glt8d1 – Glycosyltransferase 8 domain-containing protein 1, Danio rerio

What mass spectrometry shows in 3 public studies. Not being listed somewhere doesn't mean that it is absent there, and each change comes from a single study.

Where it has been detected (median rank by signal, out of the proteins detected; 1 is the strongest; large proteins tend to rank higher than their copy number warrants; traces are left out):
PAC2 cells  #1300 of 6400 (1 study)
larval trunk  #1600 of 5700 (1 study)
embryo  #4400 of 7700 (1 study)